**PE P-19:0_20:4**

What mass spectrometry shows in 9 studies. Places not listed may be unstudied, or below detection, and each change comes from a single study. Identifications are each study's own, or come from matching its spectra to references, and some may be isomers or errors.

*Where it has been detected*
- blood plasma (Mus musculus) — 2 studies
- blood plasma (Homo sapiens) — 1 study
- HT-1080 cells (Homo sapiens) — 1 study
- kidney (Mus musculus) — 1 study
- heart (Mus musculus) — 1 study
- ear skin (Mus musculus) — 1 study
- liver (Mus musculus) — 1 study
- brain (Mus musculus) — 1 study

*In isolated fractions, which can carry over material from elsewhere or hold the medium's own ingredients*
- skeletal muscle, mitochondria (Homo sapiens) — 1 study
- kidney cortex, mitochondria (Rattus norvegicus) — 1 study

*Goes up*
- dnPI3K transgene (homozygous) vs non-transgenic, females [atria of approximately 20-week-old female FVB/N mice]: 1.8× (n=10)
- dnPI3K transgene (homozygous) vs non-transgenic, males [atria of approximately 20-week-old male FVB/N mice]: 1.8× (n=7)

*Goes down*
- Fads2 knockout vs wild type [kidney of 8-10 week old male C57BL/6J mice]: 3.1× (n=3)